Clostridioides difficile dnaE (DNA polymerase III subunit alpha) [Q180P3]

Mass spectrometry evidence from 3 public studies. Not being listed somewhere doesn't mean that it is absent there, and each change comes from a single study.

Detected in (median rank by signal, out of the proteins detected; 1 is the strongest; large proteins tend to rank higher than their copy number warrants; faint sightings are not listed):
* spores [rank 170 of 1100 (1 study)]
* cultured cells (Clostridioides difficile with Agathobacter rectalis) [rank 450 of 1700 (1 study)]
* cultured cells [rank 660 of 1700 (2 studies, 440 to 890)]